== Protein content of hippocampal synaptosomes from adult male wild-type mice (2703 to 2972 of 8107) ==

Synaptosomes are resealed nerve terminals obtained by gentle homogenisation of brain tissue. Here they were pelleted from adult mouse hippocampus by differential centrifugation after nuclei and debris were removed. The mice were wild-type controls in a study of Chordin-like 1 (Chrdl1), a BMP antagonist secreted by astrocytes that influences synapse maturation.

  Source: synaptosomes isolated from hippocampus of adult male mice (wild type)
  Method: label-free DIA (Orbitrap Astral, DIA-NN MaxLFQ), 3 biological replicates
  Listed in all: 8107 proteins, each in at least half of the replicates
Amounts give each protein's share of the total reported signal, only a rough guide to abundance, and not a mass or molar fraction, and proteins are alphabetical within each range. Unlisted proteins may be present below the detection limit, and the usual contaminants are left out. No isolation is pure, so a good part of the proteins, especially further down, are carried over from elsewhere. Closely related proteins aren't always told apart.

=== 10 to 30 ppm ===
Abhd14b (Putative protein-lysine deacylase ABHD14B): known location: cytoplasm and nucleus; Acan (Aggrecan core protein): known location: secreted and extracellular space; Acap2 (Arf-GAP with coiled-coil, ANK repeat and PH domain-containing protein 2): known location: endosome membrane and cell membrane; Adck5 (Uncharacterized aarF domain-containing protein kinase 5): known location: membrane; Adgrb2 (Adhesion G protein-coupled receptor B2): known location: cell membrane and secreted; Adgrb3 (Adhesion G protein-coupled receptor B3): known location: cell membrane; Adissp (Adipose-secreted signaling protein): known location: secreted; Ado (2-aminoethanethiol dioxygenase); Adprh (ADP-ribosylhydrolase ARH1); Ahi1 (Jouberin): known location: cytoplasm and cytoskeleton; Aimp2 (Aminoacyl tRNA synthase complex-interacting multifunctional protein 2): known location: cytoplasm and cytosol; Akap7; Alg1 (Chitobiosyldiphosphodolichol beta-mannosyltransferase): known location: endoplasmic reticulum; Alyref (THO complex subunit 4): known location: nucleus and cytoplasm; Angel2 (Protein angel homolog 2); Ankfy1 (Rabankyrin-5): known location: cytoplasm and endosome membrane; Ap3m1 (AP-3 complex subunit mu-1): known location: Golgi and cytoplasmic vesicle membrane; Arcn1 (Coatomer subunit delta): known location: cytoplasm and Golgi; Arfgef1 (Brefeldin A-inhibited guanine nucleotide-exchange protein 1): known location: cytoplasm and perinuclear region; Arhgap26 (Rho GTPase-activating protein 26): known location: cell junction and focal adhesion; Arhgap32 (Rho GTPase-activating protein 32): known location: postsynaptic density and cell projection; Arhgef6 (Rho guanine nucleotide exchange factor 6): known location: cell projection and lamellipodium; Arl1 (ADP-ribosylation factor-like protein 1): known location: Golgi and membrane; Arl6ip1 (ADP-ribosylation factor-like protein 6-interacting protein 1): known location: endomembrane system and endoplasmic reticulum.
Armt1 (Damage-control phosphatase ARMT1); Asphd1 (Aspartate beta-hydroxylase domain-containing protein 1): known location: membrane; Atl3 (Atlastin-3): known location: endoplasmic reticulum; Bcat2 (Branched-chain-amino-acid aminotransferase, mitochondrial): known location: mitochondrion; Bckdha (2-oxoisovalerate dehydrogenase subunit alpha, mitochondrial): known location: mitochondrion; Bmerb1 (bMERB domain-containing protein 1); Bmpr2 (Bone morphogenetic protein receptor type-2): known location: cell membrane; Brinp2 (BMP/retinoic acid-inducible neural-specific protein 2): known location: secreted; Btf3l4 (Transcription factor BTF3 homolog 4); Cacna1b (Voltage-dependent N-type calcium channel subunit alpha-1B): known location: membrane; Camk1 (Calcium/calmodulin-dependent protein kinase type 1): known location: cytoplasm and nucleus; Camkk2 (Calcium/calmodulin-dependent protein kinase kinase 2): known location: nucleus and cytoplasm; Camsap1 (Calmodulin-regulated spectrin-associated protein 1): known location: cytoplasm and cytoskeleton; Ccz1 (Vacuolar fusion protein CCZ1 homolog): known location: lysosome; Cd38 (ADP-ribosyl cyclase/cyclic ADP-ribose hydrolase 1): known location: membrane; Cd63 (CD63 antigen): known location: cell membrane and lysosome; Cdkl5 (Cyclin-dependent kinase-like 5): known location: nucleus and cytoplasm; Cep170b (Centrosomal protein of 170 kDa protein B): known location: cytoplasm and cytoskeleton; Cers1 (Ceramide synthase 1): known location: endoplasmic reticulum; Chdh (Choline dehydrogenase, mitochondrial): known location: mitochondrion; Chmp1b1 (Charged multivesicular body protein 1B1): known location: cytoplasm and cytosol; Chmp2a (Charged multivesicular body protein 2a): known location: late endosome membrane and cytoplasm; Clcn6 (H(+)/Cl(-) exchange transporter 6): known location: late endosome membrane; Cldnd1 (Claudin domain-containing protein 1): known location: cell junction and tight junction.
Clip1 (CAP-Gly domain-containing linker protein 1): known location: cytoplasm and cytoskeleton; Cnnm1 (Metal transporter CNNM1): known location: cell membrane; Copz1 (Coatomer subunit zeta-1): known location: cytoplasm and Golgi; Coq8a (Atypical kinase COQ8A, mitochondrial): known location: mitochondrion; Cpne3 (Copine-3): known location: nucleus and cytoplasm; Cpne5 (Copine-5): known location: perikaryon and cell projection; Cryl1 (Lambda-crystallin homolog): known location: cytoplasm; Cygb (Cytoglobin): known location: cytoplasm and nucleus; Dab2ip (Disabled homolog 2-interacting protein): known location: cytoplasm and cell membrane; Dcc (Netrin receptor DCC): known location: membrane; Dctn5 (Dynactin subunit 5): known location: cytoplasm and cytoskeleton; Ddah2 (Putative hydrolase DDAH2): known location: cytoplasm and mitochondrion; Dennd4b (DENN domain-containing protein 4B): known location: Golgi; Dmac1 (Distal membrane-arm assembly complex protein 1): known location: mitochondrion; Dmwd (Dystrophia myotonica WD repeat-containing protein): known location: cytoplasm and nucleus; Dnaja4 (DnaJ homolog subfamily A member 4): known location: membrane; Doc2b (Double C2-like domain-containing protein beta): known location: cytoplasm and cytoplasmic granule; Dpm1 (Dolichol-phosphate mannosyltransferase subunit 1): known location: endoplasmic reticulum; Dpp3 (Dipeptidyl peptidase 3): known location: cytoplasm and cytosol; Eif2s2 (Eukaryotic translation initiation factor 2 subunit 2): known location: cytoplasm and cytosol; Eif3d (Eukaryotic translation initiation factor 3 subunit D): known location: cytoplasm; Eif4g2 (Eukaryotic translation initiation factor 4 gamma 2); Eif5b (Eukaryotic translation initiation factor 5B): known location: cytoplasm; Elavl4 (ELAV-like protein 4): known location: cytoplasm and perikaryon.
Elmod2 (ELMO domain-containing protein 2); Emc7 (Endoplasmic reticulum membrane protein complex subunit 7): known location: endoplasmic reticulum; Emc8 (ER membrane protein complex subunit 8): known location: endoplasmic reticulum; Endog (Endonuclease G, mitochondrial): known location: mitochondrion; Enpp2 (Autotaxin): known location: secreted; Erich5 (Glutamate-rich protein 5); Eva1a (Protein eva-1 homolog A): known location: endoplasmic reticulum and lysosome; F3 (Tissue factor): known location: membrane; Faf1 (FAS-associated factor 1): known location: nucleus; Fah (Fumarylacetoacetase); FAM120A (Constitutive coactivator of PPAR-gamma-like protein 1): known location: cytoplasm and cell membrane; Fam171b (Protein FAM171B): known location: cytoplasmic granule and membrane; Fam210b (Protein FAM210B, mitochondrial): known location: mitochondrion; Fkbp5 (Peptidyl-prolyl cis-trans isomerase FKBP5): known location: cytoplasm and nucleus; Flrt3 (Leucine-rich repeat transmembrane protein FLRT3): known location: cell membrane and presynaptic cell membrane; Fmnl2 (Formin-like protein 2); Fsd1 (Fibronectin type III and SPRY domain-containing protein 1): known location: cytoplasm and cytoskeleton; Fxr2 (RNA-binding protein FXR2): known location: cytoplasm and cytoplasmic ribonucleoprotein granule; Galnt16 (Polypeptide N-acetylgalactosaminyltransferase 16): known location: Golgi; Garem1 (GRB2-associated and regulator of MAPK protein); Gclc (Glutamate--cysteine ligase catalytic subunit); Get4 (Golgi to ER traffic protein 4 homolog): known location: cytoplasm and cytosol; Ggct (Gamma-glutamylcyclotransferase); Gjc3 (Gap junction gamma-3 protein): known location: cell membrane and cell junction.
Gng13 (Guanine nucleotide-binding protein G(I)/G(S)/G(O) subunit gamma-13): known location: cell membrane; Gnpda1 (Glucosamine-6-phosphate deaminase 1): known location: cytoplasm; Golph3 (Golgi phosphoprotein 3): known location: Golgi and mitochondrion; Gpld1 (Phosphatidylinositol-glycan-specific phospholipase D): known location: secreted; Gprasp1 (G-protein coupled receptor-associated sorting protein 1): known location: cytoplasm; Grik2 (Glutamate receptor ionotropic, kainate 2): known location: cell membrane and postsynaptic cell membrane; Grm1 (Metabotropic glutamate receptor 1): known location: cell membrane and postsynaptic cell membrane; Gss (Glutathione synthetase); H1-0 (Histone H1.0): known location: nucleus and chromosome; Hdgf (Hepatoma-derived growth factor): known location: nucleus and cytoplasm; Heatr5b (HEAT repeat-containing protein 5B): known location: cytoplasm and perinuclear region; Huwe1 (E3 ubiquitin-protein ligase HUWE1): known location: cytoplasm and nucleus; Itgb2 (Integrin beta-2): known location: cell membrane and membrane raft; Kcnb2 (Potassium voltage-gated channel subfamily B member 2): known location: cell membrane and perikaryon; Kcnh7 (Voltage-gated inwardly rectifying potassium channel KCNH7): known location: cell membrane; Khsrp (Far upstream element-binding protein 2): known location: nucleus and cytoplasm; Kifbp (KIF-binding protein): known location: cytoplasm and cytoskeleton; Kpna6 (Importin subunit alpha-7): known location: cytoplasm; Ksr1 (Kinase suppressor of Ras 1): known location: cytoplasm and membrane; Lrrc73; Lrrtm2 (Leucine-rich repeat transmembrane neuronal protein 2): known location: cell membrane and postsynaptic cell membrane; Lsm12 (Protein LSM12): known location: cytoplasm; Lyrm4 (LYR motif-containing protein 4): known location: mitochondrion and nucleus; Lztfl1 (Leucine zipper transcription factor-like protein 1): known location: cytoplasm.
Mapk8ip3 (C-Jun-amino-terminal kinase-interacting protein 3): known location: cytoplasm and Golgi; Mark1 (Serine/threonine-protein kinase MARK1): known location: cell membrane and cytoplasm; Mctp1 (Multiple C2 and transmembrane domain-containing protein 1): known location: cytoplasmic vesicle and secretory vesicle; Mcur1 (Mitochondrial calcium uniporter regulator 1): known location: mitochondrion; Mdp1 (Magnesium-dependent phosphatase 1); Metap1 (Methionine aminopeptidase 1): known location: cytoplasm; Mfsd4a (Major facilitator superfamily domain-containing protein 4A): known location: membrane; Mia3 (Transport and Golgi organization protein 1 homolog): known location: endoplasmic reticulum; Miga1 (Mitoguardin 1): known location: mitochondrion; Mpp1 (55 kDa erythrocyte membrane protein): known location: cell membrane and cell projection; Mpv17 (Mitochondrial inner membrane protein Mpv17): known location: mitochondrion; Mri1 (Methylthioribose-1-phosphate isomerase): known location: cytoplasm and nucleus; Mrpl19 (Large ribosomal subunit protein bL19m): known location: mitochondrion; Mrpl28 (Large ribosomal subunit protein bL28m): known location: mitochondrion; Mrpl4 (Large ribosomal subunit protein uL4m): known location: mitochondrion; Mrpl9 (Large ribosomal subunit protein bL9m): known location: mitochondrion; Mrps21 (Small ribosomal subunit protein bS21m): known location: mitochondrion; Mrps25 (Small ribosomal subunit protein mS25): known location: mitochondrion; Mrps34 (Small ribosomal subunit protein mS34): known location: mitochondrion; Msra (Mitochondrial peptide methionine sulfoxide reductase): known location: mitochondrion and cytoplasm; Nckap1l (Nck-associated protein 1-like): known location: membrane and cytoplasm; Ndufaf3 (NADH dehydrogenase [ubiquinone] 1 alpha subcomplex assembly factor 3): known location: nucleus and mitochondrion; Nedd4 (E3 ubiquitin-protein ligase NEDD4): known location: cytoplasm and nucleus; Nit2 (Omega-amidase NIT2): known location: cytoplasm.
Nol9 (Polynucleotide 5'-hydroxyl-kinase NOL9): known location: nucleus and nucleolus; Nt5m (5'(3')-deoxyribonucleotidase, mitochondrial): known location: mitochondrion; Odr4 (Protein odr-4 homolog): known location: membrane; Oga (Protein O-GlcNAcase): known location: cytoplasm and nucleus; Osbpl6 (Oxysterol-binding protein-related protein 6): known location: nucleus and cytoplasm; Pak3 (Serine/threonine-protein kinase PAK 3): known location: cytoplasm; Pam (Peptidyl-glycine alpha-amidating monooxygenase): known location: cytoplasmic vesicle and secretory vesicle membrane; Pam16 (Mitochondrial import inner membrane translocase subunit TIM16): known location: mitochondrion; Pcbp3 (Poly(rC)-binding protein 3): known location: cytoplasm; Pcdh10; Pcdh17; Pcdh8 (Protocadherin-8): known location: cell membrane and cell projection; Pcdh9; Pde4d (3',5'-cyclic-AMP phosphodiesterase 4D): known location: cytoplasm and membrane; Pde7a (High affinity 3',5'-cyclic-AMP phosphodiesterase 7A): known location: cytoplasm and cytosol; Pex14 (Peroxisomal membrane protein PEX14): known location: peroxisome; Pfdn2 (Prefoldin subunit 2): known location: nucleus and cytoplasm; Pgam2 (Phosphoglycerate mutase 2); Phactr2; Pi4k2a (Phosphatidylinositol 4-kinase type 2-alpha): known location: Golgi and membrane raft; Pik3r4 (Phosphoinositide 3-kinase regulatory subunit 4): known location: late endosome and cytoplasmic vesicle; Pithd1 (PITH domain-containing protein 1): known location: cytoplasm; Pitpnb (Phosphatidylinositol transfer protein beta isoform): known location: Golgi and endoplasmic reticulum; Pitpnc1 (Cytoplasmic phosphatidylinositol transfer protein 1): known location: cytoplasm and nucleus.
Pld1 (Phospholipase D1): known location: cytoplasm and perinuclear region; Plpp4 (Phospholipid phosphatase 4): known location: membrane; Plxnd1 (Plexin-D1): known location: cell membrane and cell projection; Pnkd (Probable thioesterase PNKD): known location: cell membrane and mitochondrion; Pnpla8 (Calcium-independent phospholipase A2-gamma): known location: endoplasmic reticulum and mitochondrion; Pnpt1 (Polyribonucleotide nucleotidyltransferase 1, mitochondrial): known location: cytoplasm and mitochondrion; Ppfia1; Ppp1r12a (Protein phosphatase 1 regulatory subunit 12A): known location: cytoplasm and cytoskeleton; Ppp2r2d (Serine/threonine-protein phosphatase 2A 55 kDa regulatory subunit B delta isoform): known location: cytoplasm; Ppp4r3a (Serine/threonine-protein phosphatase 4 regulatory subunit 3A): known location: cytoplasm and cytoskeleton; Ppp6r2 (Serine/threonine-protein phosphatase 6 regulatory subunit 2): known location: cytoplasm; Ppp6r3 (Serine/threonine-protein phosphatase 6 regulatory subunit 3): known location: cytoplasm and nucleus; Prkaa1 (5'-AMP-activated protein kinase catalytic subunit alpha-1): known location: cytoplasm and nucleus; Prkaa2 (5'-AMP-activated protein kinase catalytic subunit alpha-2): known location: cytoplasm and nucleus; Ptbp2 (Polypyrimidine tract-binding protein 2): known location: nucleus; Pten (Phosphatidylinositol 3,4,5-trisphosphate 3-phosphatase and dual-specificity protein phosphatase PTEN): known location: cytoplasm and nucleus; Ptpn5 (Tyrosine-protein phosphatase non-receptor type 5): known location: endoplasmic reticulum and cytoplasm; Ptpn6 (Tyrosine-protein phosphatase non-receptor type 6): known location: cytoplasm and nucleus; Ptprn (Receptor-type tyrosine-protein phosphatase-like N): known location: membrane and cytoplasmic vesicle; Purg (Purine-rich element-binding protein gamma): known location: nucleus; Pygl (Glycogen phosphorylase, liver form): known location: cytoplasm and cytosol; Qki (KH domain-containing RNA-binding protein QKI): known location: cytoplasm and nucleus; Rab2b (Ras-related protein Rab-2B): known location: cell membrane and endoplasmic reticulum; Rab34 (Ras-related protein Rab-34): known location: cytoplasm and Golgi.
Rabgap1 (Rab GTPase-activating protein 1): known location: cytoplasm and cytosol; Rabggtb (Geranylgeranyl transferase type-2 subunit beta); Rae1 (mRNA export factor): known location: cytoplasm and nucleus; Rasa1; Rgs20 (Regulator of G-protein signaling 20): known location: membrane and nucleus; Rit2 (GTP-binding protein Rit2): known location: nucleus and cell membrane; Rmdn1 (Regulator of microtubule dynamics protein 1): known location: cytoplasm and cytoskeleton; Rpl37a (Large ribosomal subunit protein eL43): known location: cytoplasm; Rragc (Ras-related GTP-binding protein C): known location: cytoplasm and nucleus; Rtn4rl1 (Reticulon-4 receptor-like 1): known location: cell membrane and membrane raft; Ruvbl1 (RuvB-like 1): known location: nucleus and nucleoplasm; Ruvbl2 (RuvB-like 2): known location: nucleus and nucleoplasm; Sacs (Sacsin): known location: cytoplasm; Sardh (Sarcosine dehydrogenase, mitochondrial): known location: mitochondrion; Scn3a (Sodium channel protein type 3 subunit alpha): known location: cell membrane and basal cell membrane; Sco2 (Protein SCO2 homolog, mitochondrial): known location: mitochondrion; Serinc1 (Serine incorporator 1): known location: endoplasmic reticulum; Serinc5 (Serine incorporator 5): known location: cell membrane; Serpinb1a (Leukocyte elastase inhibitor A): known location: secreted and cytoplasm; Serpinf1 (Pigment epithelium-derived factor): known location: secreted and melanosome; Serpinh1 (Serpin H1): known location: endoplasmic reticulum; Sestd1 (SEC14 domain and spectrin repeat-containing protein 1); Sez6l (Seizure 6-like protein): known location: cell membrane and endoplasmic reticulum; Sh2b2 (SH2B adapter protein 2): known location: cytoplasm and cell membrane.
Sh3kbp1 (SH3 domain-containing kinase-binding protein 1): known location: cytoplasm and cytoskeleton; Sik3 (Serine/threonine-protein kinase SIK3): known location: cytoplasm; Sirt5 (NAD-dependent protein deacylase sirtuin-5, mitochondrial): known location: mitochondrion and cytoplasm; Slc4a3 (Anion exchange protein 3): known location: cell membrane; Slc7a11 (Cystine/glutamate transporter): known location: cell membrane and cell projection; Slc9a7 (Sodium/hydrogen exchanger 7): known location: Golgi and recycling endosome membrane; Slirp (SRA stem-loop-interacting RNA-binding protein, mitochondrial): known location: mitochondrion and nucleus; Smdt1 (Essential MCU regulator, mitochondrial): known location: mitochondrion; Snap29 (Synaptosomal-associated protein 29): known location: cytoplasm and Golgi; Snx17 (Sorting nexin-17): known location: cytoplasm and early endosome; Snx30 (Sorting nexin-30): known location: early endosome membrane; Spag9 (C-Jun-amino-terminal kinase-interacting protein 4): known location: cytoplasm and perinuclear region; Spart (Spartin): known location: cytoplasm and midbody; Sphkap (A-kinase anchor protein SPHKAP): known location: cytoplasm; Srpk2 (SRSF protein kinase 2): known location: cytoplasm and nucleus; Srsf2 (Serine/arginine-rich splicing factor 2): known location: nucleus and nucleoplasm; Srsf4 (Serine/arginine-rich splicing factor 4): known location: nucleus; Ssr3 (Translocon-associated protein subunit gamma): known location: endoplasmic reticulum; Stard3nl (STARD3 N-terminal-like protein): known location: late endosome membrane; Stk11 (Serine/threonine-protein kinase STK11): known location: nucleus and cytoplasm; Stk32c (Serine/threonine-protein kinase 32C); Stt3a (Dolichyl-diphosphooligosaccharide--protein glycosyltransferase subunit STT3A): known location: endoplasmic reticulum; Stx8 (Syntaxin-8): known location: membrane; Suox (Sulfite oxidase, mitochondrial): known location: mitochondrion.
Surf1 (Surfeit locus protein 1): known location: mitochondrion; Synrg (Synergin gamma): known location: cytoplasm and cytosol; Syt11 (Synaptotagmin-11): known location: cytoplasmic vesicle membrane and perikaryon; Tars3 (Threonine--tRNA ligase 2, cytoplasmic): known location: cytoplasm and nucleus; Tbcd (Tubulin-specific chaperone D): known location: cell junction and tight junction; Tcerg1 (Transcription elongation regulator 1): known location: nucleus; Tiam2 (Rho guanine nucleotide exchange factor TIAM2): known location: cytoplasm and cell projection; Tigar (Fructose-2,6-bisphosphatase TIGAR): known location: cytoplasm and nucleus; Timm17b (Mitochondrial import inner membrane translocase subunit Tim17-B): known location: mitochondrion; Tjp1 (Tight junction protein 1): known location: cell membrane and cell junction; Tmem43 (Transmembrane protein 43): known location: endoplasmic reticulum and nucleus; Tpr (Nucleoprotein TPR): known location: nucleus and nuclear pore complex; Trappc14 (Trafficking protein particle complex subunit 14): known location: cytoplasm and cytoskeleton; Trappc5 (Trafficking protein particle complex subunit 5): known location: Golgi and endoplasmic reticulum; Trp53i11 (Tumor protein p53-inducible protein 11): known location: membrane; Trpm3 (Transient receptor potential cation channel subfamily M member 3): known location: cell membrane; Tsc1 (Hamartin): known location: lysosome and cytoplasm; Tsnax (Translin-associated protein X): known location: cytoplasm and perinuclear region; Txndc17 (Thioredoxin domain-containing protein 17): known location: cytoplasm; Ube2i (SUMO-conjugating enzyme UBC9): known location: nucleus and cytoplasm; Ubxn4 (UBX domain-containing protein 4): known location: endoplasmic reticulum and nucleus; Ugt8 (2-hydroxyacylsphingosine 1-beta-galactosyltransferase): known location: membrane and endoplasmic reticulum; Upf2 (Regulator of nonsense transcripts 2): known location: cytoplasm and perinuclear region; Usp15 (Ubiquitin carboxyl-terminal hydrolase 15): known location: cytoplasm and nucleus.
Vamp4 (Vesicle-associated membrane protein 4): known location: Golgi; Vipas39 (Spermatogenesis-defective protein 39 homolog): known location: cytoplasm and cytoplasmic vesicle; Vps36 (Vacuolar protein-sorting-associated protein 36): known location: cytoplasm and endosome; Wdr54 (WD repeat-containing protein 54): known location: vesicle and cytoplasm; Zdhhc17 (Palmitoyltransferase ZDHHC17): known location: Golgi and cytoplasmic vesicle membrane; Zmpste24 (CAAX prenyl protease 1 homolog): known location: endoplasmic reticulum and nucleus.